## UTP20 small subunit processome component (UTP20), Gallus gallus [E1BVC5]

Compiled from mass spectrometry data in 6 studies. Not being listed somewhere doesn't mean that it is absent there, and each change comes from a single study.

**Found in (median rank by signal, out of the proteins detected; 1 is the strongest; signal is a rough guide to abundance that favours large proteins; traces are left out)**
- DT40 cells; rank 730 of 5100 (2 studies, 420 to 1000)
- bursa of Fabricius (Gallus gallus with Reticuloendotheliosis virus); rank 1200 of 5600 (1 study)
- chondrogenic micromass culture; rank 2400 of 5900 (1 study)
- midbrain; rank 2400 of 5800 (1 study)

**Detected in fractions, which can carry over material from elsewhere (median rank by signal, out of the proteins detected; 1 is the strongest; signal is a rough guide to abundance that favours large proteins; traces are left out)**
- cultured cells, chromosome scaffold; rank 4 of 300 (1 study)
- DT40 cells, chromatin; rank 400 of 4200 (1 study)

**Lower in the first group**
- day 15 vs day 1 of chondrogenic culture — chondrogenic micromass cultures from chicken embryonic limb bud chondroprogenitor cells — 2.3x (n=3)
- day 6 vs day 1 of chondrogenic culture — chondrogenic micromass cultures from chicken embryonic limb bud chondroprogenitor cells — 2.4x (n=3)